LOC100527036 (40S ribosomal protein S17) in Glycine max

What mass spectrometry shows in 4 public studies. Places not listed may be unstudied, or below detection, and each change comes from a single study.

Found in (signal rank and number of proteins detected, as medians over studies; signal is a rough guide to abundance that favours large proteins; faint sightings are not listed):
  radicle; no. 240 of 3100 (1 study)
  tofu; no. 200 of 1300 (1 study)
  miso (microbial community with Glycine max); no. 250 of 1200 (1 study)
  root; no. 610 of 5500 (1 study)
  alternative protein food; no. 1100 of 4300 (1 study)